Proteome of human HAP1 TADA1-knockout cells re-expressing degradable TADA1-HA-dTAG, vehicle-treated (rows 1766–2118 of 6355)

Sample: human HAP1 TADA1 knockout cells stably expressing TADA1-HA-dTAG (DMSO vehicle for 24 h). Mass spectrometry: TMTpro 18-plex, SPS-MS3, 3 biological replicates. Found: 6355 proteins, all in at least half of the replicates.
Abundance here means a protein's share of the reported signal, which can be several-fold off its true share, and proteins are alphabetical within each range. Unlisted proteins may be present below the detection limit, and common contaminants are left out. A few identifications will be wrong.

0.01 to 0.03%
{"Gene": "AAGAB", "Protein": "Alpha- and gamma-adaptin-binding protein p34"}
{"Gene": "AAMP", "Protein": "Angio-associated migratory cell protein"}
{"Gene": "AARSD1", "Protein": "Alanyl-tRNA editing protein Aarsd1"}
{"Gene": "AATF", "Protein": "Protein AATF"}
{"Gene": "ABCB7", "Protein": "Iron-sulfur clusters transporter ABCB7, mitochondrial"}
{"Gene": "ABCF3", "Protein": "ATP-binding cassette sub-family F member 3"}
{"Gene": "ACAA1", "Protein": "3-ketoacyl-CoA thiolase, peroxisomal"}
{"Gene": "ACTR1A", "Protein": "Alpha-centractin"}
{"Gene": "ACTR2", "Protein": "Actin-related protein 2"}
{"Gene": "ADD1", "Protein": "Alpha-adducin"}
{"Gene": "ADI1", "Protein": "Acireductone dioxygenase"}
{"Gene": "AFG2B", "Protein": "ATPase family gene 2 protein homolog B"}
{"Gene": "AGFG1", "Protein": "Arf-GAP domain and FG repeat-containing protein 1"}
{"Gene": "AK4", "Protein": "Adenylate kinase 4, mitochondrial"}
{"Gene": "AKR7A2", "Protein": "Aflatoxin B1 aldehyde reductase member 2"}
{"Gene": "ALPL", "Protein": "Alkaline phosphatase, tissue-nonspecific isozyme"}
{"Gene": "AMPD2", "Protein": "AMP deaminase 2"}
{"Gene": "ANKRD17", "Protein": "Ankyrin repeat domain-containing protein 17"}
{"Gene": "ANXA4", "Protein": "Annexin A4"}
{"Gene": "AP1M1", "Protein": "AP-1 complex subunit mu-1"}
{"Gene": "AP3M1", "Protein": "AP-3 complex subunit mu-1"}
{"Gene": "APOOL", "Protein": "MICOS complex subunit MIC27"}
{"Gene": "ARHGAP17", "Protein": "Rho GTPase-activating protein 17"}
{"Gene": "ARHGEF2", "Protein": "Rho guanine nucleotide exchange factor 2"}
{"Gene": "ARMC1", "Protein": "Armadillo repeat-containing protein 1"}
{"Gene": "ARPC1A", "Protein": "Actin-related protein 2/3 complex subunit 1A"}
{"Gene": "ARPC3", "Protein": "Actin-related protein 2/3 complex subunit 3"}
{"Gene": "ARPC5", "Protein": "Actin-related protein 2/3 complex subunit 5"}
{"Gene": "ATAD3B", "Protein": "ATPase family AAA domain-containing protein 3B"}
{"Gene": "ATF7IP", "Protein": "Activating transcription factor 7-interacting protein 1"}
{"Gene": "ATL3", "Protein": "Atlastin-3"}
{"Gene": "ATP11C", "Protein": "Phospholipid-transporting ATPase IG"}
{"Gene": "ATP5IF1", "Protein": "ATPase inhibitor, mitochondrial"}
{"Gene": "ATP5MG", "Protein": "ATP synthase F(0) complex subunit g, mitochondrial"}
{"Gene": "ATP6V1H", "Protein": "V-type proton ATPase subunit H"}
{"Gene": "BAZ2A", "Protein": "Bromodomain adjacent to zinc finger domain protein 2A"}
{"Gene": "BRD2", "Protein": "Bromodomain-containing protein 2"}
{"Gene": "CA2", "Protein": "Carbonic anhydrase 2"}
{"Gene": "CAB39", "Protein": "Calcium-binding protein 39"}
{"Gene": "CCDC25", "Protein": "Coiled-coil domain-containing protein 25"}
{"Gene": "CCDC6", "Protein": "Coiled-coil domain-containing protein 6"}
{"Gene": "CCNB1", "Protein": "G2/mitotic-specific cyclin-B1"}
{"Gene": "CCNT1", "Protein": "Cyclin-T1"}
{"Gene": "CDC20", "Protein": "Cell division cycle protein 20 homolog"}
{"Gene": "CDC23", "Protein": "Cell division cycle protein 23 homolog"}
{"Gene": "CDC42BPB", "Protein": "Serine/threonine-protein kinase MRCK beta"}
{"Gene": "CDCA2", "Protein": "Cell division cycle-associated protein 2"}
{"Gene": "CDH2", "Protein": "Cadherin-2"}
{"Gene": "CDK2", "Protein": "Cyclin-dependent kinase 2"}
{"Gene": "CDK6", "Protein": "Cyclin-dependent kinase 6"}
{"Gene": "CHLSN", "Protein": "Protein cholesin"}
{"Gene": "CHMP4B", "Protein": "Charged multivesicular body protein 4b"}
{"Gene": "CIT", "Protein": "Citron Rho-interacting kinase"}
{"Gene": "CKAP2", "Protein": "Cytoskeleton-associated protein 2"}
{"Gene": "CKMT1A", "Protein": "Creatine kinase U-type, mitochondrial"}
{"Gene": "CLASP2", "Protein": "CLIP-associating protein 2"}
{"Gene": "CLPP", "Protein": "ATP-dependent Clp protease proteolytic subunit, mitochondrial"}
{"Gene": "CLTA", "Protein": "Clathrin light chain A"}
{"Gene": "CMSS1", "Protein": "Protein CMSS1"}
{"Gene": "CNOT9", "Protein": "CCR4-NOT transcription complex subunit 9"}
{"Gene": "COIL", "Protein": "Coilin"}
{"Gene": "COPG2", "Protein": "Coatomer subunit gamma-2"}
{"Gene": "CORO1B", "Protein": "Coronin-1B"}
{"Gene": "COTL1", "Protein": "Coactosin-like protein"}
{"Gene": "CRK", "Protein": "Adapter molecule crk"}
{"Gene": "CRNKL1", "Protein": "Crooked neck-like protein 1"}
{"Gene": "CTDSPL2", "Protein": "CTD small phosphatase-like protein 2"}
{"Gene": "CTSC", "Protein": "Dipeptidyl peptidase 1"}
{"Gene": "DBNL", "Protein": "Drebrin-like protein"}
{"Gene": "DBT", "Protein": "Lipoamide acyltransferase component of branched-chain alpha-keto acid dehydrogenase complex, mitochondrial"}
{"Gene": "DCXR", "Protein": "L-xylulose reductase"}
{"Gene": "DDT/DDTL", "Protein": "D-dopachrome decarboxylase"}
{"Gene": "DDX51", "Protein": "ATP-dependent RNA helicase DDX51"}
{"Gene": "DDX56", "Protein": "Probable ATP-dependent RNA helicase DDX56"}
{"Gene": "DECR1", "Protein": "2,4-dienoyl-CoA reductase [(3E)-enoyl-CoA-producing], mitochondrial"}
{"Gene": "DENR", "Protein": "Density-regulated protein"}
{"Gene": "DERA", "Protein": "Deoxyribose-phosphate aldolase"}
{"Gene": "DHCR7", "Protein": "7-dehydrocholesterol reductase"}
{"Gene": "DHX38", "Protein": "Pre-mRNA-splicing factor ATP-dependent RNA helicase PRP16"}
{"Gene": "DHX57", "Protein": "Putative ATP-dependent RNA helicase DHX57"}
{"Gene": "DIMT1", "Protein": "Dimethyladenosine transferase"}
{"Gene": "DNAJC10", "Protein": "DnaJ homolog subfamily C member 10"}
{"Gene": "DOCK7", "Protein": "Dedicator of cytokinesis protein 7"}
{"Gene": "DPH5", "Protein": "Diphthine methyl ester synthase"}
{"Gene": "ECI1", "Protein": "Enoyl-CoA delta isomerase 1, mitochondrial"}
{"Gene": "ECT2", "Protein": "Protein ECT2"}
{"Gene": "EED", "Protein": "Polycomb protein EED"}
{"Gene": "EEF1E1", "Protein": "Eukaryotic translation elongation factor 1 epsilon-1"}
{"Gene": "EIF2B2", "Protein": "Translation initiation factor eIF2B subunit beta"}
{"Gene": "EIF2D", "Protein": "Eukaryotic translation initiation factor 2D"}
{"Gene": "EIF4A2", "Protein": "Eukaryotic initiation factor 4A-II"}
{"Gene": "ELOC", "Protein": "Elongin-C"}
{"Gene": "EMC8", "Protein": "ER membrane protein complex subunit 8"}
{"Gene": "ERP44", "Protein": "Endoplasmic reticulum resident protein 44"}
{"Gene": "ESYT2", "Protein": "Extended synaptotagmin-2"}
{"Gene": "EXOC5", "Protein": "Exocyst complex component 5"}
{"Gene": "EXOC6", "Protein": "Exocyst complex component 6"}
{"Gene": "EXOSC8", "Protein": "Exosome complex component RRP43"}
{"Gene": "F11R", "Protein": "Junctional adhesion molecule A"}
{"Gene": "FAHD1", "Protein": "Oxaloacetate tautomerase FAHD1, mitochondrial"}
{"Gene": "FAM114A2", "Protein": "Protein FAM114A2"}
{"Gene": "FAM83D", "Protein": "Protein FAM83D"}
{"Gene": "FAM98A", "Protein": "Protein FAM98A"}
{"Gene": "FAR1", "Protein": "Fatty acyl-CoA reductase 1"}
{"Gene": "FASTKD5", "Protein": "FAST kinase domain-containing protein 5, mitochondrial"}
{"Gene": "FAU", "Protein": "Ubiquitin-like FUBI-ribosomal protein eS30 fusion protein"}
{"Gene": "FHL1", "Protein": "Four and a half LIM domains protein 1"}
{"Gene": "FIP1L1", "Protein": "Pre-mRNA 3'-end-processing factor FIP1"}
{"Gene": "FKBP8", "Protein": "Peptidyl-prolyl cis-trans isomerase FKBP8"}
{"Gene": "FN3K", "Protein": "Fructosamine-3-kinase"}
{"Gene": "FOXK1", "Protein": "Forkhead box protein K1"}
{"Gene": "FRYL", "Protein": "Protein furry homolog-like"}
{"Gene": "FXR2", "Protein": "RNA-binding protein FXR2"}
{"Gene": "GABARAPL2", "Protein": "Gamma-aminobutyric acid receptor-associated protein-like 2"}
{"Gene": "GAR1", "Protein": "H/ACA ribonucleoprotein complex subunit 1"}
{"Gene": "GATAD2B", "Protein": "Transcriptional repressor p66-beta"}
{"Gene": "GCC2", "Protein": "GRIP and coiled-coil domain-containing protein 2"}
{"Gene": "GCLC", "Protein": "Glutamate--cysteine ligase catalytic subunit"}
{"Gene": "GFM2", "Protein": "Ribosome-releasing factor 2, mitochondrial"}
{"Gene": "GLS", "Protein": "Glutaminase kidney isoform, mitochondrial"}
{"Gene": "GNAS", "Protein": "Guanine nucleotide-binding protein G(s) subunit alpha isoforms short"}
{"Gene": "GNB1", "Protein": "Guanine nucleotide-binding protein G(I)/G(S)/G(T) subunit beta-1"}
{"Gene": "GNL1", "Protein": "Guanine nucleotide-binding protein-like 1"}
{"Gene": "GNPDA1", "Protein": "Glucosamine-6-phosphate deaminase 1"}
{"Gene": "GPATCH8", "Protein": "G patch domain-containing protein 8"}
{"Gene": "GPHN", "Protein": "Gephyrin"}
{"Gene": "GPX4", "Protein": "Phospholipid hydroperoxide glutathione peroxidase GPX4"}
{"Gene": "GRB2", "Protein": "Growth factor receptor-bound protein 2"}
{"Gene": "GRWD1", "Protein": "Glutamate-rich WD repeat-containing protein 1"}
{"Gene": "GTF3C2", "Protein": "General transcription factor 3C polypeptide 2"}
{"Gene": "GYG1", "Protein": "Glycogenin-1"}
{"Gene": "HACD2", "Protein": "Very-long-chain (3R)-3-hydroxyacyl-CoA dehydratase 2"}
{"Gene": "HEXB", "Protein": "Beta-hexosaminidase subunit beta"}
{"Gene": "HINT1", "Protein": "Adenosine 5'-monophosphoramidase HINT1"}
{"Gene": "HIP1R", "Protein": "Huntingtin-interacting protein 1-related protein"}
{"Gene": "HMGN1", "Protein": "Non-histone chromosomal protein HMG-14"}
{"Gene": "HMGN4", "Protein": "High mobility group nucleosome-binding domain-containing protein 4"}
{"Gene": "HSPA6/HSPA7", "Protein": "Heat shock 70 kDa protein 6"}
{"Gene": "ILKAP", "Protein": "Integrin-linked kinase-associated serine/threonine phosphatase 2C"}
{"Gene": "IMPDH1", "Protein": "Inosine-5'-monophosphate dehydrogenase 1"}
{"Gene": "INTS13", "Protein": "Integrator complex subunit 13"}
{"Gene": "INTS9", "Protein": "Integrator complex subunit 9"}
{"Gene": "IQGAP3", "Protein": "Ras GTPase-activating-like protein IQGAP3"}
{"Gene": "IST1", "Protein": "IST1 homolog"}
{"Gene": "ITPR3", "Protein": "Inositol 1,4,5-trisphosphate-gated calcium channel ITPR3"}
{"Gene": "IWS1", "Protein": "Protein IWS1 homolog"}
{"Gene": "KAT8", "Protein": "Histone acetyltransferase KAT8"}
{"Gene": "KNL1", "Protein": "Outer kinetochore KNL1 complex subunit KNL1"}
{"Gene": "LBR", "Protein": "Delta(14)-sterol reductase LBR"}
{"Gene": "LCLAT1", "Protein": "Lysocardiolipin acyltransferase 1"}
{"Gene": "LEMD3", "Protein": "Inner nuclear membrane protein Man1"}
{"Gene": "LIMA1", "Protein": "LIM domain and actin-binding protein 1"}
{"Gene": "LIMS1", "Protein": "LIM and senescent cell antigen-like-containing domain protein 1"}
{"Gene": "LSM12", "Protein": "Protein LSM12"}
{"Gene": "LSM14A", "Protein": "Protein LSM14 homolog A"}
{"Gene": "LYPLA2", "Protein": "Acyl-protein thioesterase 2"}
{"Gene": "MAIP1", "Protein": "m-AAA protease-interacting protein 1, mitochondrial"}
{"Gene": "MBD3", "Protein": "Methyl-CpG-binding domain protein 3"}
{"Gene": "MCM3AP", "Protein": "Germinal-center associated nuclear protein"}
{"Gene": "MED15", "Protein": "Mediator of RNA polymerase II transcription subunit 15"}
{"Gene": "MED24", "Protein": "Mediator of RNA polymerase II transcription subunit 24"}
{"Gene": "MESD", "Protein": "LRP chaperone MESD"}
{"Gene": "METTL16", "Protein": "RNA N(6)-adenosine-methyltransferase METTL16"}
{"Gene": "MLEC", "Protein": "Malectin"}
{"Gene": "MON2", "Protein": "Protein MON2 homolog"}
{"Gene": "MPDU1", "Protein": "Mannose-P-dolichol utilization defect 1 protein"}
{"Gene": "MPRIP", "Protein": "Myosin phosphatase Rho-interacting protein"}
{"Gene": "MRPL11", "Protein": "Large ribosomal subunit protein uL11m"}
{"Gene": "MRPL12", "Protein": "Large ribosomal subunit protein bL12m"}
{"Gene": "MRPL39", "Protein": "Large ribosomal subunit protein mL39"}
{"Gene": "MRPS35", "Protein": "Small ribosomal subunit protein mS35"}
{"Gene": "MTHFS", "Protein": "5-formyltetrahydrofolate cyclo-ligase"}
{"Gene": "MVD", "Protein": "Diphosphomevalonate decarboxylase"}
{"Gene": "MYDGF", "Protein": "Myeloid-derived growth factor"}
{"Gene": "MYO1E", "Protein": "Unconventional myosin-Ie"}
{"Gene": "MYO5A", "Protein": "Unconventional myosin-Va"}
{"Gene": "NAXE", "Protein": "NAD(P)H-hydrate epimerase"}
{"Gene": "NCLN", "Protein": "BOS complex subunit NCLN"}
{"Gene": "NDUFA5", "Protein": "NADH dehydrogenase [ubiquinone] 1 alpha subcomplex subunit 5"}
{"Gene": "NDUFA6", "Protein": "NADH dehydrogenase [ubiquinone] 1 alpha subcomplex subunit 6"}
{"Gene": "NDUFB10", "Protein": "NADH dehydrogenase [ubiquinone] 1 beta subcomplex subunit 10"}
{"Gene": "NDUFV1", "Protein": "NADH dehydrogenase [ubiquinone] flavoprotein 1, mitochondrial"}
{"Gene": "NELFB", "Protein": "Negative elongation factor B"}
{"Gene": "NELFCD", "Protein": "Negative elongation factor C/D"}
{"Gene": "NEMF", "Protein": "Ribosome quality control complex subunit NEMF"}
{"Gene": "NFKB2", "Protein": "Nuclear factor NF-kappa-B p100 subunit"}
{"Gene": "NIPSNAP1", "Protein": "Protein NipSnap homolog 1"}
{"Gene": "NLE1", "Protein": "Notchless protein homolog 1"}
{"Gene": "NOB1", "Protein": "RNA-binding protein NOB1"}
{"Gene": "NSA2", "Protein": "Ribosome biogenesis protein NSA2 homolog"}
{"Gene": "NT5C3A", "Protein": "Cytosolic 5'-nucleotidase 3A"}
{"Gene": "NUF2", "Protein": "Kinetochore protein Nuf2"}
{"Gene": "NUP58", "Protein": "Nucleoporin p58/p45"}
{"Gene": "ORC5", "Protein": "Origin recognition complex subunit 5"}
{"Gene": "OSBPL8", "Protein": "Oxysterol-binding protein-related protein 8"}
{"Gene": "PAFAH1B3", "Protein": "Platelet-activating factor acetylhydrolase IB subunit alpha1"}
{"Gene": "PALS2", "Protein": "Protein PALS2"}
{"Gene": "PBDC1", "Protein": "Protein PBDC1"}
{"Gene": "PCYOX1", "Protein": "Prenylcysteine oxidase 1"}
{"Gene": "PDE12", "Protein": "2',5'-phosphodiesterase 12"}
{"Gene": "PEG10", "Protein": "Retrotransposon-derived protein PEG10"}
{"Gene": "PFDN1", "Protein": "Prefoldin subunit 1"}
{"Gene": "PFN2", "Protein": "Profilin-2"}
{"Gene": "PGAM5", "Protein": "Serine/threonine-protein phosphatase PGAM5, mitochondrial"}
{"Gene": "PGLS", "Protein": "6-phosphogluconolactonase"}
{"Gene": "PGM3", "Protein": "Phosphoacetylglucosamine mutase"}
{"Gene": "PGRMC1", "Protein": "Membrane-associated progesterone receptor component 1"}
{"Gene": "PHF3", "Protein": "PHD finger protein 3"}
{"Gene": "PHKA1", "Protein": "Phosphorylase b kinase regulatory subunit alpha, skeletal muscle isoform"}
{"Gene": "PHPT1", "Protein": "14 kDa phosphohistidine phosphatase"}
{"Gene": "PIK3C2A", "Protein": "Phosphatidylinositol 4-phosphate 3-kinase C2 domain-containing subunit alpha"}
{"Gene": "PIK3R4", "Protein": "Phosphoinositide 3-kinase regulatory subunit 4"}
{"Gene": "PINX1", "Protein": "PIN2/TERF1-interacting telomerase inhibitor 1"}
{"Gene": "PITRM1", "Protein": "Presequence protease, mitochondrial"}
{"Gene": "PKN1", "Protein": "Serine/threonine-protein kinase N1"}
{"Gene": "PLA2G4A", "Protein": "Cytosolic phospholipase A2"}
{"Gene": "PLCD1", "Protein": "1-phosphatidylinositol 4,5-bisphosphate phosphodiesterase delta-1"}
{"Gene": "PLOD3", "Protein": "Multifunctional procollagen lysine hydroxylase and glycosyltransferase LH3"}
{"Gene": "PLPBP", "Protein": "Pyridoxal phosphate homeostasis protein"}
{"Gene": "PM20D2", "Protein": "Xaa-Arg dipeptidase"}
{"Gene": "PMM2", "Protein": "Phosphomannomutase 2"}
{"Gene": "PMS1", "Protein": "PMS1 protein homolog 1"}
{"Gene": "PNMA2", "Protein": "Paraneoplastic antigen Ma2"}
{"Gene": "POFUT1", "Protein": "GDP-fucose protein O-fucosyltransferase 1"}
{"Gene": "POLD3", "Protein": "DNA polymerase delta subunit 3"}
{"Gene": "POLE2", "Protein": "DNA polymerase epsilon subunit 2"}
{"Gene": "POLR1C", "Protein": "DNA-directed RNA polymerases I and III subunit RPAC1"}
{"Gene": "POLR2C", "Protein": "DNA-directed RNA polymerase II subunit RPB3"}
{"Gene": "POLRMT", "Protein": "DNA-directed RNA polymerase, mitochondrial"}
{"Gene": "PPIE", "Protein": "Peptidyl-prolyl cis-trans isomerase E"}
{"Gene": "PPIL4", "Protein": "Peptidyl-prolyl cis-trans isomerase-like 4"}
{"Gene": "PPIP5K2", "Protein": "Inositol hexakisphosphate and diphosphoinositol-pentakisphosphate kinase 2"}
{"Gene": "PPP1R7", "Protein": "Protein phosphatase 1 regulatory subunit 7"}
{"Gene": "PPP2R2A", "Protein": "Serine/threonine-protein phosphatase 2A 55 kDa regulatory subunit B alpha isoform"}
{"Gene": "PPP4C", "Protein": "Serine/threonine-protein phosphatase 4 catalytic subunit"}
{"Gene": "PPP4R2", "Protein": "Serine/threonine-protein phosphatase 4 regulatory subunit 2"}
{"Gene": "PPT1", "Protein": "Palmitoyl-protein thioesterase 1"}
{"Gene": "PRCC", "Protein": "Proline-rich protein PRCC"}
{"Gene": "PSMB6", "Protein": "Proteasome subunit beta type-6"}
{"Gene": "PSMD8", "Protein": "26S proteasome non-ATPase regulatory subunit 8"}
{"Gene": "PSME3IP1", "Protein": "PSME3-interacting protein"}
{"Gene": "PTK7", "Protein": "Inactive tyrosine-protein kinase 7"}
{"Gene": "PTPN13", "Protein": "Tyrosine-protein phosphatase non-receptor type 13"}
{"Gene": "QDPR", "Protein": "Dihydropteridine reductase"}
{"Gene": "QRICH1", "Protein": "Transcriptional regulator QRICH1"}
{"Gene": "RAB21", "Protein": "Ras-related protein Rab-21"}
{"Gene": "RAB35", "Protein": "Ras-related protein Rab-35"}
{"Gene": "RABGAP1", "Protein": "Rab GTPase-activating protein 1"}
{"Gene": "RAD23A", "Protein": "UV excision repair protein RAD23 homolog A"}
{"Gene": "RALA", "Protein": "Ras-related protein Ral-A"}
{"Gene": "RARS2", "Protein": "Probable arginine--tRNA ligase, mitochondrial"}
{"Gene": "RBBP4", "Protein": "Histone-binding protein RBBP4"}
{"Gene": "RBBP5", "Protein": "Retinoblastoma-binding protein 5"}
{"Gene": "RBM12B", "Protein": "RNA-binding protein 12B"}
{"Gene": "RBM34", "Protein": "RNA-binding protein 34"}
{"Gene": "RHOT2", "Protein": "Mitochondrial Rho GTPase 2"}
{"Gene": "RIOX2", "Protein": "Ribosomal oxygenase 2"}
{"Gene": "RMDN1", "Protein": "Regulator of microtubule dynamics protein 1"}
{"Gene": "RPL22", "Protein": "Large ribosomal subunit protein eL22"}
{"Gene": "RRP15", "Protein": "RRP15-like protein"}
{"Gene": "RRP8", "Protein": "Ribosomal RNA-processing protein 8"}
{"Gene": "RTCA", "Protein": "RNA 3'-terminal phosphate cyclase"}
{"Gene": "SAAL1", "Protein": "Protein SAAL1"}
{"Gene": "SAR1A", "Protein": "Small COPII coat GTPase SAR1A"}
{"Gene": "SCAF1", "Protein": "Splicing factor, arginine/serine-rich 19"}
{"Gene": "SCYL2", "Protein": "SCY1-like protein 2"}
{"Gene": "SEC13", "Protein": "Protein SEC13 homolog"}
{"Gene": "SEC23B", "Protein": "Protein transport protein Sec23B"}
{"Gene": "SEC24A", "Protein": "Protein transport protein Sec24A"}
{"Gene": "SEC24B", "Protein": "Protein transport protein Sec24B"}
{"Gene": "SETD3", "Protein": "Actin-histidine N-methyltransferase"}
{"Gene": "SFN", "Protein": "14-3-3 protein sigma"}
{"Gene": "SFSWAP", "Protein": "Splicing factor, suppressor of white-apricot homolog"}
{"Gene": "SHMT1", "Protein": "Serine hydroxymethyltransferase, cytosolic"}
{"Gene": "SLC25A12", "Protein": "Electrogenic aspartate/glutamate antiporter SLC25A12, mitochondrial"}
{"Gene": "SLC27A2", "Protein": "Long-chain fatty acid transport protein 2"}
{"Gene": "SLC7A5", "Protein": "Large neutral amino acids transporter small subunit 1"}
{"Gene": "SMAD4", "Protein": "Mothers against decapentaplegic homolog 4"}
{"Gene": "SMAP", "Protein": "Small acidic protein"}
{"Gene": "SMARCC2", "Protein": "SWI/SNF complex subunit SMARCC2"}
{"Gene": "SMARCD1", "Protein": "SWI/SNF-related matrix-associated actin-dependent regulator of chromatin subfamily D member 1"}
{"Gene": "SNAP23", "Protein": "Synaptosomal-associated protein 23"}
{"Gene": "SNCA", "Protein": "Alpha-synuclein"}
{"Gene": "SNRPA", "Protein": "U1 small nuclear ribonucleoprotein A"}
{"Gene": "SNRPGP15/SNRPG", "Protein": "Putative small nuclear ribonucleoprotein G-like protein 15"}
{"Gene": "SNX1", "Protein": "Sorting nexin-1"}
{"Gene": "SOX2", "Protein": "Transcription factor SOX-2"}
{"Gene": "SRBD1", "Protein": "S1 RNA-binding domain-containing protein 1"}
{"Gene": "SREK1", "Protein": "Splicing regulatory glutamine/lysine-rich protein 1"}
{"Gene": "SRSF3", "Protein": "Serine/arginine-rich splicing factor 3"}
{"Gene": "SRSF6", "Protein": "Serine/arginine-rich splicing factor 6"}
{"Gene": "STAG1", "Protein": "Cohesin subunit SA-1"}
{"Gene": "STAU2", "Protein": "Double-stranded RNA-binding protein Staufen homolog 2"}
{"Gene": "STOM", "Protein": "Stomatin"}
{"Gene": "STUB1", "Protein": "E3 ubiquitin-protein ligase CHIP"}
{"Gene": "TAF15", "Protein": "TATA-binding protein-associated factor 2N"}
{"Gene": "TBC1D4", "Protein": "TBC1 domain family member 4"}
{"Gene": "TBCA", "Protein": "Tubulin-specific chaperone A"}
{"Gene": "TECR", "Protein": "Very-long-chain enoyl-CoA reductase"}
{"Gene": "THADA", "Protein": "tRNA (32-2'-O)-methyltransferase regulator THADA"}
{"Gene": "THYN1", "Protein": "Thymocyte nuclear protein 1"}
{"Gene": "TIAL1", "Protein": "Nucleolysin TIAR"}
{"Gene": "TIMELESS", "Protein": "Protein timeless homolog"}
{"Gene": "TIMM13", "Protein": "Mitochondrial import inner membrane translocase subunit Tim13"}
{"Gene": "TM9SF2", "Protein": "Transmembrane 9 superfamily member 2"}
{"Gene": "TMEM214", "Protein": "Transmembrane protein 214"}
{"Gene": "TMEM33", "Protein": "Transmembrane protein 33"}
{"Gene": "TMX2", "Protein": "Thioredoxin-related transmembrane protein 2"}
{"Gene": "TONSL", "Protein": "Tonsoku-like protein"}
{"Gene": "TOR1AIP1", "Protein": "Torsin-1A-interacting protein 1"}
{"Gene": "TP53", "Protein": "Cellular tumor antigen p53"}
{"Gene": "TPM3", "Protein": "Tropomyosin alpha-3 chain"}
{"Gene": "TPM4", "Protein": "Tropomyosin alpha-4 chain"}
{"Gene": "TRA2B", "Protein": "Transformer-2 protein homolog beta"}
{"Gene": "TRAPPC4", "Protein": "Trafficking protein particle complex subunit 4"}
{"Gene": "TRIM24", "Protein": "Transcription intermediary factor 1-alpha"}
{"Gene": "TRIP10", "Protein": "Cdc42-interacting protein 4"}
{"Gene": "TRMT5", "Protein": "tRNA (guanine(37)-N(1))-methyltransferase"}
{"Gene": "TSN", "Protein": "Translin"}
{"Gene": "TTC4", "Protein": "Tetratricopeptide repeat protein 4"}
{"Gene": "TUBB3", "Protein": "Tubulin beta-3 chain"}
{"Gene": "TUBGCP3", "Protein": "Gamma-tubulin complex component 3"}
{"Gene": "TXLNG", "Protein": "Gamma-taxilin"}
{"Gene": "TXNL4A", "Protein": "Thioredoxin-like protein 4A"}
{"Gene": "UAP1L1", "Protein": "UDP-N-acetylhexosamine pyrophosphorylase-like protein 1"}
{"Gene": "UBE4A", "Protein": "Ubiquitin conjugation factor E4 A"}
{"Gene": "UBLCP1", "Protein": "Ubiquitin-like domain-containing CTD phosphatase 1"}
{"Gene": "UBXN7", "Protein": "UBX domain-containing protein 7"}
{"Gene": "UQCRC1", "Protein": "Cytochrome b-c1 complex subunit 1, mitochondrial"}
{"Gene": "USP13", "Protein": "Ubiquitin carboxyl-terminal hydrolase 13"}
{"Gene": "UTP11", "Protein": "Probable U3 small nucleolar RNA-associated protein 11"}
{"Gene": "UTP25", "Protein": "U3 small nucleolar RNA-associated protein 25 homolog"}
{"Gene": "VPS4A", "Protein": "Vacuolar protein sorting-associated protein 4A"}
{"Gene": "VPS53", "Protein": "Vacuolar protein sorting-associated protein 53 homolog"}
{"Gene": "WASH2P/WASHC1/WASH3P/…", "Protein": "WAS protein family homolog 2"}
{"Gene": "WASL", "Protein": "Actin nucleation-promoting factor WASL"}
{"Gene": "WDR11", "Protein": "WD repeat-containing protein 11"}
{"Gene": "WDR18", "Protein": "WD repeat-containing protein 18"}
{"Gene": "WDR48", "Protein": "WD repeat-containing protein 48"}
{"Gene": "WDR6", "Protein": "tRNA (34-2'-O)-methyltransferase regulator WDR6"}
{"Gene": "WDR74", "Protein": "WD repeat-containing protein 74"}
{"Gene": "WDR77", "Protein": "Methylosome protein WDR77"}
{"Gene": "WDR82", "Protein": "WD repeat-containing protein 82"}
{"Gene": "XPC", "Protein": "DNA repair protein complementing XP-C cells"}
{"Gene": "XRCC1", "Protein": "DNA repair protein XRCC1"}
{"Gene": "YTHDF2", "Protein": "YTH domain-containing family protein 2"}
{"Gene": "YTHDF3", "Protein": "YTH domain-containing family protein 3"}
{"Gene": "YWHAB", "Protein": "14-3-3 protein beta/alpha"}
{"Gene": "YY1", "Protein": "Transcriptional repressor protein YY1"}
{"Gene": "ZC3H13", "Protein": "Zinc finger CCCH domain-containing protein 13"}
{"Gene": "ZMYND8", "Protein": "MYND-type zinc finger-containing chromatin reader ZMYND8"}
{"Gene": "ZNF462", "Protein": "Zinc finger protein 462"}
{"Gene": "ZWILCH", "Protein": "Protein zwilch homolog"}